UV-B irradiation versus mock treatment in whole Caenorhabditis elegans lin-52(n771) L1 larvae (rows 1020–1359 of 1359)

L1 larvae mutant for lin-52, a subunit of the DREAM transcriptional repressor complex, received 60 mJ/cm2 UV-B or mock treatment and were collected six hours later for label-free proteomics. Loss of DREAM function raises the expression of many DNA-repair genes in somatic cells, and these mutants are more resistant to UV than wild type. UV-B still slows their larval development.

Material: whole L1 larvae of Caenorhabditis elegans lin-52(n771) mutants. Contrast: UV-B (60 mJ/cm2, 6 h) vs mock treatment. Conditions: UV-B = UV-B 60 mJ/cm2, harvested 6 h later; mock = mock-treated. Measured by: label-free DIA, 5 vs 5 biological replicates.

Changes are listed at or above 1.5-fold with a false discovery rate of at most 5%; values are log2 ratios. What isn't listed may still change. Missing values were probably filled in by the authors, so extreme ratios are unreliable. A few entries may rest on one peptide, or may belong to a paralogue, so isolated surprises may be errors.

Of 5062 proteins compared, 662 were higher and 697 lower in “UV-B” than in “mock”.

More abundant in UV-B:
Gene	Description	Log2 ratio	Consistent replicates
spp-13	SaPosin-like Protein family	+0.7	5/5
fipp-1	Factor Interacting with Poly(A) Polymerase	+0.7	5/5
CELE_F01D4.8	Tryptophan synthase beta chain-like PALP domain-containing protein	+0.7	5/5
C33G8.4	Inhibitor_I29 domain-containing protein	+0.7	5/5
far-3	Fatty Acid/Retinol binding protein	+0.7	5/5
grd-10	GRounDhog (Hedgehog-like family)	+0.7	5/5
CELE_T10H9.8	EF-hand domain-containing protein	+0.7	5/5
CELE_Y54E5A.5	Polysaccharide biosynthesis domain-containing protein	+0.7	5/5
spp-15	SaPosin-like Protein family	+0.7	5/5
npp-4	Nuclear Pore complex Protein	+0.7	5/5
ttr-45	TransThyretin-Related family domain	+0.7	5/5
pqn-20	Prion-like-(Q/N-rich)-domain-bearing protein	+0.7	5/5
dpy-1	DumPY: shorter than wild-type	+0.7	5/5
CELE_ZK1321.4	PDZ domain-containing protein	+0.7	5/5
CELE_T24B8.2	Charged multivesicular body protein 7	+0.7	5/5
stn-2	SynTrophiN	+0.7	5/5
CELE_M02H5.8	30S ribosomal protein S15	+0.7	5/5
B0432.14	Transposase	+0.7	5/5
CELE_F10C1.8	LTD domain-containing protein	+0.7	5/5
rnp-4	RNA-binding protein rnp-4	+0.7	5/5
CELE_F46H5.2	Protein kinase domain-containing protein	+0.7	4/5
CELE_Y97E10AR.6	BSD domain-containing protein	+0.7	5/5
npp-16	Nuclear pore complex protein npp-16	+0.7	5/5
ttr-32	TransThyretin-Related family domain	+0.7	5/5
C39E9.11	Proline-rich protein PRCC	+0.7	5/5
CELE_T22B7.4	SGF29 C-terminal domain-containing protein	+0.7	5/5
xpa-1	XPA (Xeroderma pigmentosum comp grp A) related	+0.7	5/5
rbpl-1	Retinoblastoma Binding Protein Like	+0.7	5/5
hlh-30	Helix-loop-helix protein 30	+0.7	5/5
CELE_F09B9.4	Uncharacterized protein	+0.7	5/5
CELE_K07A12.1	Nulp1-pending protein	+0.7	5/5
hrpu-1	Heterogeneous nuclear RibonucleoProtein U	+0.7	5/5
hrpf-1	HnRNP F homolog	+0.7	5/5
him-17	High Incidence of Males (Increased X chromosome loss)	+0.7	5/5
CELE_K01G5.9	TASPase homolog	+0.7	5/5
C13B7.6	Uncharacterized protein	+0.7	5/5
istr-1	Increased Sodium Tolerance Related	+0.7	5/5
aakg-4	AMP-Activated protein Kinase Gamma subunit	+0.7	5/5
C53B7.3	Prion-like-(Q/N-rich)-domain-bearing protein	+0.7	5/5
CELE_Y59A8B.12	MATH domain-containing protein	+0.7	5/5
B0303.7	Uncharacterized protein	+0.7	5/5
CELE_T10B5.4	aralkylamine N-acetyltransferase	+0.7	5/5
CELE_F59B1.2	Secreted protein	+0.7	5/5
ttr-25	TransThyretin-Related family domain	+0.7	5/5
ari-1.1	E3 ubiquitin-protein ligase ari-1.1	+0.7	5/5
ttr-53	TransThyretin-Related family domain	+0.7	5/5
pap-1	Poly-A Polymerase	+0.7	5/5
CELE_Y60A3A.21	Conserved secreted protein	+0.7	5/5
CELE_T01E8.8	BPTI/Kunitz inhibitor domain-containing protein	+0.7	5/5
CELE_F19F10.9	SNU (Yeast Small NUclear ribonucleoprotein associated) homolog	+0.7	5/5
hint-3	HIstidiNe Triad nucleotide-binding protein	+0.7	5/5
B0238.11	HMG box domain-containing protein	+0.7	5/5
teg-1	Tumorous Enhancer of Glp-1(Gf)	+0.7	5/5
CELE_F53F4.14	Replication stress response regulator SDE2	+0.7	5/5
CELE_Y50D4B.1	PB1 domain-containing protein	+0.7	5/5
CELE_F43G9.12	GCF C-terminal domain-containing protein	+0.7	5/5
CELE_Y67H2A.10	C2H2-type domain-containing protein	+0.7	5/5
nova-1	NOVA kh (KH) homology domain homolog	+0.7	5/5
clic-1	Clathrin light chain	+0.7	5/5
CELE_F32H2.10	Integrator complex subunit 1 R4 domain-containing protein	+0.7	5/5
CELE_F40F8.5	Expressed conserved protein	+0.7	5/5
col-99	Putative cuticle collagen 99	+0.7	5/5
CELE_F14H3.4	Uncharacterized protein	+0.7	5/5
atx-2	Ataxin-2 homolog	+0.7	5/5
sir-2.1	NAD-dependent protein deacetylase sir-2.1	+0.7	5/5
unc-33	Protein unc-33	+0.7	5/5
CELE_F55H12.4	DB domain-containing protein	+0.7	5/5
lam-3	Laminin subunit alpha lam-3	+0.7	5/5
dcap-2	m7GpppN-mRNA hydrolase dcap-2	+0.6	5/5
pes-4	Patterned Expression Site	+0.6	5/5
ran-5	Associated with RAN (Nuclear import/export) function	+0.6	5/5
ttr-18	TransThyretin-Related family domain	+0.6	5/5
cec-5	C.Elegans Chromodomain protein	+0.6	5/5
CELE_Y69A2AR.21	Coiled-coil domain-containing protein 12	+0.6	4/5
ajm-1	Apical Junction Molecule	+0.6	5/5
pgp-8	P-GlycoProtein related	+0.6	4/5
atp-1	ATP synthase subunit alpha, mitochondrial	+0.6	5/5
ifc-2	Intermediate filament protein ifc-2	+0.6	5/5
tag-290	BPTI/Kunitz inhibitor domain-containing protein	+0.6	5/5
mvb-12	MVB (Yeast MultiVesicular Body sorting factor) related	+0.6	5/5
CELE_ZK1058.9	Uncharacterized protein	+0.6	5/5
taf-10	Transcription initiation factor TFIID subunit 10	+0.6	5/5
tnt-2	TropoNin T	+0.6	5/5
CELE_F20A1.1	Secreted protein	+0.6	5/5
zig-9	2 (Zwei) IG domain protein	+0.6	5/5
CELE_F39B2.3	15-oxoprostaglandin 13-reductase	+0.6	5/5
CELE_Y71H2B.4	Lipoprotein	+0.6	5/5
CELE_F56D5.6	Dentin sialophosphoprotein-like	+0.6	5/5
ensa-1	ENdoSulfine Alpha	+0.6	5/5
tbc-2	TBC (Tre-2/Bub2/Cdc16) domain family	+0.6	5/5
nlp-26	Neuropeptide-Like Protein	+0.6	5/5
mml-1	Protein WBSCR14 homolog	+0.6	5/5
C33D9.8	Shootin-1	+0.6	5/5
snr-3	Probable small nuclear ribonucleoprotein Sm D1	+0.6	5/5
mec-9	Kunitz/Bovine pancreatic trypsin inhibitor domain protein	+0.6	5/5
hum-1	Heavy chain, Unconventional Myosin	+0.6	5/5
CELE_F23F1.10	Reverse transcriptase domain-containing protein	+0.6	5/5
CELE_ZK484.3	Histone H1	+0.6	5/5
grd-5	GRounDhog (Hedgehog-like family)	+0.6	5/5
osm-10	Major sperm protein	+0.6	5/5
CELE_T06E4.8	Intrinsically Disordered Protein, class C	+0.6	5/5
endu-2	ENDonuclease, poly(U) specific	+0.6	5/5
sut-2	Zinc finger CCCH domain-containing protein 14	+0.6	5/5
CELE_T21D12.12	BPTI/Kunitz inhibitor domain-containing protein	+0.6	5/5
CELE_F38B7.3	PH domain-containing protein	+0.6	5/5
ttr-8	TransThyretin-Related family domain	+0.6	5/5
CELE_F52B11.5	FTH domain-containing protein	+0.6	5/5
C29F5.1	START domain-containing protein	+0.6	5/5
hsp-17	Heat Shock Protein	+0.6	5/5
C32E8.5	FHA domain-containing protein	+0.6	5/5
frm-7	FERM domain (Protein4.1-ezrin-radixin-moesin) family	+0.6	5/5
CELE_F56C11.3	Sulfhydryl oxidase	+0.6	5/5
B0336.3	C3H1-type domain-containing protein	+0.6	5/5
CELE_F29B9.5	Thioredoxin domain-containing protein	+0.6	5/5
CELE_D2063.1	alcohol dehydrogenase	+0.6	5/5
nxf-1	Nuclear RNA export factor 1	+0.6	5/5
CELE_ZK484.4	Treslin STD domain-containing protein	+0.6	5/5
CELE_H03A11.2	NLPC_P60 domain-containing protein	+0.6	5/5
CELE_Y53F4B.23	Neuropeptide-Like Protein	+0.6	5/5
rpoa-12	DNA-directed RNA polymerase subunit	+0.6	5/5
cyld-1	CYLinDromatosis (Human disease gene) homolog	+0.6	5/5
CELE_F54D11.4	Uncharacterized protein	+0.6	5/5
CELE_F32D1.7	Protein lilliputian	+0.6	5/5
gei-4	GEX Interacting protein	+0.6	5/5
C50F2.4	DUF281 domain-containing protein	+0.6	5/5
CELE_F09E10.7	DUF4440 domain-containing protein	+0.6	5/5
CELE_T20D4.7	Thioredoxin domain-containing protein	+0.6	5/5
CELE_T23E7.2	Aggrecan core protein	+0.6	5/5
sdz-8	SKN-1 Dependent Zygotic transcript	+0.6	5/5
amph-1	AMPHiphysin homolog	+0.6	5/5
phat-5	PHAryngeal gland Toxin-related	+0.6	5/5
rad-50	DNA repair protein rad-50	+0.6	5/5
mlp-1	MLP/CRP family (Muscle LIM Protein/Cysteine-rich Protein)	+0.6	5/5
CELE_W04B5.3	Galectin	+0.6	5/5
CELE_F40A3.6	Uncharacterized protein	+0.6	5/5
CELE_F53B3.3	CLASP_N domain-containing protein	+0.6	5/5
tag-304	CTLH domain-containing protein	+0.6	5/5
pph-1	Serine/threonine-protein phosphatase	+0.6	5/5
CELE_F17C11.4	OB domain-containing protein	+0.6	5/5
dnj-23	DNaJ domain (Prokaryotic heat shock protein)	+0.6	5/5
ttr-36	TransThyretin-Related family domain	+0.6	5/5
comt-3	Catechol-O-MethylTransferase family	+0.6	5/5
CELE_F19F10.3	DUF4440 domain-containing protein	+0.6	5/5
tnt-4	TropoNin T	+0.6	5/5
C01B10.10	Carboxylesterase type B domain-containing protein	+0.6	5/5
CELE_F14H3.6	Non-structural maintenance of chromosomes element 4	+0.6	5/5
cutl-10	CUTiclin-Like	+0.6	5/5
CELE_T04C4.1	UDENN FNIP1/2-type domain-containing protein	+0.6	5/5
CELE_Y50D7A.8	PDZ domain-containing protein	+0.6	5/5
rbm-5	RNA Binding Motif protein homolog	+0.6	5/5
clik-1	CaLponIn-liKe proteins	+0.6	5/5
CELE_H19N07.3	MRG domain-containing protein	+0.6	5/5
cey-1	C. Elegans Y-box	+0.6	5/5

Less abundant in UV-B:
Symbol	Description	Log2 ratio	Consistent replicates
papl-1	Purple acid phosphatase	-0.8	4/5
CELE_F14D2.11	Ubiquitin-like domain-containing protein	-0.8	5/5
sax-2	Sensory AXon guidance	-0.8	5/5
CELE_F36A2.7	Cytochrome c oxidase subunit 4	-0.8	5/5
gfi-1	GEI-4 (Four) Interacting protein	-0.8	5/5
CELE_ZK1127.13	Phage tail protein	-0.8	5/5
fmo-1	Flavin-containing monooxygenase	-0.8	5/5
abl-1	Tyrosine-protein kinase abl-1	-0.8	5/5
C18E9.2	Translocation protein SEC62	-0.8	5/5
epg-3	Ectopic P granules protein 3	-0.8	5/5
CELE_F45H11.5	CHCH domain-containing protein	-0.8	5/5
CELE_F54B3.1	Protein SZT2	-0.8	5/5
cyc-1	CYtochrome C	-0.8	5/5
C25F9.4	SNF2 N-terminal domain-containing protein	-0.8	5/5
CELE_D2023.3	C2 domain-containing protein	-0.7	5/5
dnj-27	DNaJ domain (Prokaryotic heat shock protein)	-0.7	5/5
C48B6.10	Small integral membrane protein 15	-0.7	5/5
CELE_F56G4.6	Rod_C domain-containing protein	-0.7	5/5
ile-1	ERGIC-53-like protein	-0.7	5/5
CELE_Y105E8A.14	E3 ubiquitin-protein ligase	-0.7	5/5
irk-3	Inward Rectifying K (Potassium) channel family	-0.7	5/5
CELE_Y53F4B.18	Amidase domain-containing protein	-0.7	5/5
lid-1	Abhydrolase domain-containing protein lid-1	-0.7	5/5
CELE_T01H8.2	Serine racemase	-0.7	5/5
rps-30	40S ribosomal protein S30	-0.7	5/5
CELE_W01D2.1	Ribosomal protein L37	-0.7	5/5
CELE_Y105E8A.3	Proton-coupled zinc antiporter SLC30A5	-0.7	5/5
CELE_K08E4.6	GOLD domain-containing protein	-0.7	5/5
CELE_Y94H6A.5	RNA helicase	-0.7	5/5
CELE_Y54E5B.2	WD_REPEATS_REGION domain-containing protein	-0.7	5/5
pha-1	Pha-1 protein	-0.7	5/5
ztf-27	Zinc finger putative Transcription Factor family	-0.7	5/5
test-1	Vertebrate proteoglycan TESTican homolog	-0.7	4/5
ttc-37	TeTratriCopeptide repeat domain protein related	-0.7	5/5
CELE_M04C9.3	Pyroglutamyl-peptidase 1	-0.7	5/5
T16H12.3	Uncharacterized protein T16H12.3	-0.7	5/5
CELE_F42F12.4	1,2-dihydroxy-3-keto-5-methylthiopentene dioxygenase	-0.7	5/5
CELE_F36A2.9	SGNH_hydro domain-containing protein	-0.7	5/5
asns-2	Asparagine synthetase	-0.7	5/5
CELE_Y67D8A.2	Phosphorylase b kinase regulatory subunit	-0.7	5/5
C09G4.4	C09G4.4 protein	-0.7	5/5
trap-4	TRanslocon-Associated Protein	-0.7	5/5
clh-1	Chloride channel protein	-0.7	5/5
CELE_M01E5.2	Mitochondrial ribosome-associated GTPase 2	-0.7	5/5
CELE_F32B5.7	VWFD domain-containing protein	-0.7	5/5
cul-3	Cullin-3	-0.7	5/5
erv-46	Yeast ERV (ER to Golgi transport Vesicle protein) homolog	-0.7	5/5
CELE_R31.2	ANK_REP_REGION domain-containing protein	-0.7	5/5
vps-15	Related to yeast Vacuolar Protein Sorting factor	-0.7	5/5
CELE_T13C2.6	EGF-like domain-containing protein	-0.7	5/5
vav-1	Protein vav-1	-0.7	5/5
CELE_Y38C1AA.1	Phospholipid/glycerol acyltransferase domain-containing protein	-0.7	5/5
gldc-1	Glycine cleavage system P protein	-0.7	5/5
C49A9.3	Uncharacterized protein	-0.7	5/5
aat-4	Amino Acid Transporter	-0.7	5/5
mab-31	Male abnormal protein mab-31	-0.7	5/5
athp-2	AT Hook plus PHD finger transcription factor	-0.7	5/5
haf-3	HAlF transporter (PGP related)	-0.7	5/5
CELE_Y48A6C.4	Pre-rRNA-processing protein Ipi1 N-terminal domain-containing protein	-0.7	5/5
ckc-1	Choline Kinase C	-0.7	5/5
gap-3	GTPase Activating Protein family	-0.7	5/5
parn-2	PARN (Poly(A)-specific RiboNuclease) homolog	-0.7	5/5
ent-1	Equilibrative Nucleoside Transporter	-0.7	5/5
tag-229	Hemimethylated DNA-binding domain-containing protein	-0.7	5/5
egl-18	Putative transcription factor egl-18	-0.7	5/5
F25B5.3	Putative cytosolic 5'-nucleotidase 3	-0.7	5/5
del-6	DEgenerin Like	-0.7	5/5
sys-1	Beta-catenin homolog sys-1	-0.7	5/5
rpom-1	DNA-directed RNA polymerase	-0.7	5/5
B0564.7	RAP domain-containing protein	-0.7	5/5
CELE_F47G9.1	GOLD domain-containing protein	-0.7	5/5
CELE_F56B3.11	Mitochondrial import inner membrane translocase subunit Tim21	-0.7	5/5
CELE_Y54F10BM.1	PPM-type phosphatase domain-containing protein	-0.7	5/5
mcm-7	DNA helicase	-0.7	5/5
suox-1	SUlfite OXidase	-0.7	5/5
ddx-17	DEAD boX helicase homolog	-0.7	5/5
pab-1	Polyadenylate-binding protein	-0.7	5/5
ugt-16	UDP-glucuronosyltransferase	-0.7	5/5
CELE_F42G8.10	NADH dehydrogenase [ubiquinone] 1 beta subcomplex subunit 11, mitochondrial	-0.7	5/5
gei-1	GEX Interacting protein	-0.7	5/5
C53B4.4	PDZ Domain containing	-0.7	5/5
CELE_Y41D4A.4	Transmembrane 9 superfamily member	-0.7	5/5
pmp-4	Peroxisomal Membrane Protein related	-0.7	5/5
C53D5.5	Gamma-glutamyltranspeptidase 1	-0.7	4/5
CELE_T04B8.5	Solute carrier family 12 member 9	-0.7	5/5
nsy-1	Mitogen-activated protein kinase kinase kinase nsy-1	-0.7	5/5
mrpl-22	Mitochondrial Ribosomal Protein, Large	-0.7	5/5
tag-280	Transmembrane protein	-0.7	5/5
let-805	Myotactin form B	-0.7	5/5
CELE_K08F4.1	AAA+ ATPase domain-containing protein	-0.7	5/5
dhod-1	Dihydroorotate dehydrogenase (quinone), mitochondrial	-0.7	5/5
ddl-3	Daf-16-Dependent Longevity (WT but not daf-16 lifespan increased)	-0.7	5/5
B0001.2	Uncharacterized protein	-0.7	5/5
qns-1	Glutamine-dependent NAD(+) synthetase	-0.7	5/5
CELE_Y51H4A.15	Pre-rRNA-processing protein TSR2 homolog	-0.7	5/5
rpl-34	Ribosomal Protein, Large subunit	-0.7	5/5
hpo-5	GPI transamidase component PIG-S	-0.7	5/5
CELE_F26A1.13	Smr domain-containing protein	-0.6	5/5
CELE_Y38C1AA.14	Cytochrome Oxidase Assembly subunits	-0.6	5/5
ekl-1	Tudor domain-containing protein	-0.6	5/5
CELE_Y16B4A.2	Carboxypeptidase	-0.6	5/5
ccdc-47	CCDC (Human Coiled Coil Domain Containing) homolog	-0.6	5/5
CELE_ZK858.6	Transmembrane 9 superfamily member	-0.6	5/5
wars-1	Tryptophanyl(W) Amino-acyl tRNA Synthetase	-0.6	5/5
CELE_Y54E10A.6	B3/B4 tRNA-binding domain-containing protein	-0.6	5/5
bed-2	BED-type zinc finger putative transcription factor	-0.6	5/5
CELE_Y15E3A.4	Major facilitator superfamily (MFS) profile domain-containing protein	-0.6	5/5
immp-2	Inner Mitochondrial Membrane Protease	-0.6	5/5
clec-227	C-type LECtin	-0.6	5/5
vha-19	V-type proton ATPase subunit S1	-0.6	5/5
CELE_E01B7.2	Uncharacterized protein	-0.6	5/5
CELE_Y39A1A.22	Xenotropic and polytropic retrovirus receptor 1 homolog	-0.6	5/5
CELE_T09A5.15	Small integral membrane protein 26	-0.6	5/5
rab-8	RAB family	-0.6	5/5
CELE_T06A1.5	Glycosyltransferase family 92 protein	-0.6	5/5
dhs-20	DeHydrogenases, Short chain	-0.6	5/5
rgl-1	Ral guanine nucleotide dissociation stimulator-like 1	-0.6	5/5
C41G7.9	TspO/MBR family protein	-0.6	5/5
aakg-5	AMP-Activated protein Kinase Gamma subunit	-0.6	5/5
herc-1	HECT and RCC domain E3 ubiquitin ligase	-0.6	5/5
gly-10	Putative polypeptide N-acetylgalactosaminyltransferase 10	-0.6	5/5
hmt-1	Heavy metal tolerance factor 1	-0.6	5/5
T05G5.5	Uncharacterized protein T05G5.5	-0.6	5/5
rfc-3	RFC (DNA replication factor) family	-0.6	5/5
pgp-10	P-GlycoProtein related	-0.6	4/5
clh-4	Chloride channel protein	-0.6	5/5
mma-1	Leucine-rich PPR motif-containing protein, mitochondrial	-0.6	5/5
vps-50	Related to yeast Vacuolar Protein Sorting factor	-0.6	5/5
CELE_F44E5.4	Heat shock protein 70	-0.6	5/5
C15H9.4	Transmembrane and coiled-coil domains protein 2	-0.6	5/5
ptr-5	PaTched Related family	-0.6	5/5
tol-1	TOLl (Drosophila) family	-0.6	5/5
C56C10.9	45 kDa calcium-binding protein	-0.6	5/5
CELE_ZK1058.5	tRNA N(3)-methylcytidine methyltransferase	-0.6	5/5
haf-6	HAlF transporter (PGP related)	-0.6	5/5
C50F4.6	Cold-shock protein	-0.6	5/5
C34B2.5	TPR_REGION domain-containing protein	-0.6	5/5
CELE_T04G9.4	L-aminoadipate-semialdehyde dehydrogenase-phosphopantetheinyl transferase	-0.6	5/5
emb-8	NADPH--cytochrome P450 reductase	-0.6	5/5
snx-17	Sorting nexin-17 homolog	-0.6	5/5
tps-2	Alpha,alpha-trehalose-phosphate synthase [UDP-forming] 2	-0.6	5/5
cpna-4	CoPiNe domain protein, Atypical	-0.6	5/5
CELE_K09H11.1	Acyl-CoA dehydrogenase family member 11	-0.6	5/5
CELE_F31D4.9	NADH dehydrogenase [ubiquinone] 1 alpha subcomplex subunit 1	-0.6	5/5
CELE_Y45F10B.13	Chitin-binding type-2 domain-containing protein	-0.6	5/5
rps-10	Ribosomal Protein, Small subunit	-0.6	5/5
mrp-4	Multidrug resistance-associated protein 1	-0.6	5/5
imb-3	IMportin Beta family	-0.6	5/5
mut-16	MUTator	-0.6	5/5
CELE_F27D4.6	C2H2-type domain-containing protein	-0.6	5/5
algn-2	Asparagine Linked Glycosylation (ALG) homolog, Nematode	-0.6	5/5
C01B10.9	Bis(5'-adenosyl)-triphosphatase	-0.6	5/5
mrpl-15	Mitochondrial Ribosomal Protein, Large	-0.6	5/5
CELE_Y71H10B.1	Cytosolic purine 5'-nucleotidase	-0.6	5/5
bus-17	Hexosyltransferase	-0.6	5/5
C30F12.5	AbLIM_anchor domain-containing protein	-0.6	5/5
CELE_F38A5.2	TraB domain-containing protein	-0.6	5/5
CELE_Y43F8C.7	ER membrane protein complex subunit 10	-0.6	5/5
CELE_R07E4.3	Cytochrome b-c1 complex subunit 8	-0.6	5/5
C16A11.2	CCDC93 N-terminal domain-containing protein	-0.6	5/5
acl-3	ACyLtransferase-like	-0.6	5/5
fmo-3	Flavin-containing monooxygenase	-0.6	5/5
CELE_Y46E12BL.2	Ribosomal RNA-processing protein 12-like conserved domain-containing protein	-0.6	5/5
pho-4	Intestinal acid PHOsphatase	-0.6	5/5
rsd-2	RSD-2 domain-containing protein	-0.6	5/5
lron-9	ELRR (Extracellular Leucine-Rich Repeat) ONly	-0.6	5/5
madf-3	MADF domain transcription factor	-0.6	5/5
rars-1	Probable arginine--tRNA ligase, cytoplasmic	-0.6	5/5
alkb-8	ALKylated DNA repair protein AlkB homolog	-0.6	5/5
rbm-28	RNA Binding Motif protein homolog	-0.6	5/5
CELE_F53B3.6	RNA-binding protein 6	-0.6	5/5
CELE_F56E10.1	Pry-1 Interacting and CABIN1 Domain containing	-0.6	5/5
faah-2	Fatty Acid Amide Hydrolase homolog	-0.6	5/5
mrpl-34	Mitochondrial Ribosomal Protein, Large	-0.6	5/5
cdr-6	CaDmium Responsive	-0.6	5/5
CELE_T26C5.3	Acetyl-coenzyme A transporter 1	-0.6	5/5
CELE_T01C8.2	PHB domain-containing protein	-0.6	5/5
ril-1	RNAi-Induced Longevity	-0.6	5/5
CELE_ZC123.4	Protein kinase domain-containing protein	-0.6	5/5
mms-19	Yeast MMS related	-0.6	5/5
CELE_Y104H12D.2	Piwi domain-containing protein	-0.6	5/5
C54G4.9	RAP domain-containing protein	-0.6	5/5
CELE_M01G5.3	Transmembrane protein 120 homolog	-0.6	5/5
trpp-11	TRansport Protein Particle	-0.6	5/5
aat-9	Amino Acid Transporter	-0.6	4/5
trpp-12	TRansport Protein Particle	-0.6	5/5
CELE_R10E4.1	BTB domain-containing protein	-0.6	5/5